== EEF1AKMT4-ECE2 (EEF1AKMT4-ECE2 readthrough transcript protein) in Homo sapiens ==

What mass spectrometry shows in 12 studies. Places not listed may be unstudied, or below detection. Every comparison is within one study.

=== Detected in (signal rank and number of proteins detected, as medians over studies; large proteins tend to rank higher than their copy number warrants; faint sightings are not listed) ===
* chorionic villi	no. 170 of 1500 (1 study)
* BE(2)-C cells	no. 3300 of 7400 (1 study)
* Hs 578T cells	no. 3100 of 5500 (1 study)
* HT-1080 cells	no. 4800 of 8900 (1 study)
* cultured breast cell line	no. 4300 of 6900 (1 study)
* colon organoids	no. 4800 of 7500 (1 study)
* transplanted colon organoids	no. 4600 of 6700 (1 study)
* K562 cells	no. 5100 of 8100 (1 study)
* HT-29 cells	no. 5000 of 7500 (1 study)
* NALM-6 cells	no. 5300 of 8100 (1 study)
* SH-SY5Y cells	no. 5200 of 7500 (1 study)

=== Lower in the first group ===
* Ngn2-induced neurons (18 days) vs hiPSCs, in human hiPSC-derived Ngn2-induced neurons vs human hiPSCs: 20-fold (n=2)
* day 2 vs day 0 of neuronal differentiation, in H9 human embryonic stem cells differentiating into induced neurons by NGN2 induction: 1.4-fold (n=2)
* day 4 vs day 0 of neuronal differentiation, in H9 human embryonic stem cells differentiating into induced neurons by NGN2 induction: 1.4-fold (n=2)
* day 6 vs day 0 of neuronal differentiation, in H9 human embryonic stem cells differentiating into induced neurons by NGN2 induction: 1.7-fold (n=2)
* day 8 vs day 0 of neuronal differentiation, in H9 human embryonic stem cells differentiating into induced neurons by NGN2 induction: 1.6-fold (n=2); this study has 2 more such comparisons
* chronic BRAF-inhibitor resistant vs parental, both DMSO-treated, in human K029A melanoma cells: 1.7-fold (n=3)
* radioresistant vs parental (radiosensitive), in human MDA-MB-231 triple-negative breast cancer cells: 3.8-fold (n=3)